**Trypanosoma cruzi Tc00.1047053505985.9 (Calpain cysteine peptidase, putative) [Q4CPQ6]**

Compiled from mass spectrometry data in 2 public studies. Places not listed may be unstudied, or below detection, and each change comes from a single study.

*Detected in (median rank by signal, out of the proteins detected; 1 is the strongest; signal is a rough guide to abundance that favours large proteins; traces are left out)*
epimastigotes	#22 of 7500 (1 study)
trypomastigotes	#49 of 3400 (1 study)
amastigotes	#58 of 4700 (1 study)
cultured cells	#800 of 1900 (1 study)
cultured cells	#1200 of 1900 (1 study)